== A0A8W4FJA1 (Ig-like domain-containing protein), Sus scrofa ==

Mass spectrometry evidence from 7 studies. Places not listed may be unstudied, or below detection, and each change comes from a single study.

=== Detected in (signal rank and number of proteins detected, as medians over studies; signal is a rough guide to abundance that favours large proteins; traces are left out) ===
lung	no. 8 of 6100 (1 study)
heart	no. 25 of 2400 (1 study)
lung	no. 64 of 920 (1 study)
cerebrospinal fluid	no. 99 of 740 (1 study)
liver	no. 850 of 1900 (1 study)
caudate nucleus	no. 3300 of 5100 (1 study)

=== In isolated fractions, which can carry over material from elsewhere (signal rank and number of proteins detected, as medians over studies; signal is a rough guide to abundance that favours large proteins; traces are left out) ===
blood plasma, depleted of abundant proteins	no. 59 of 620 (2 studies, 18 to 100)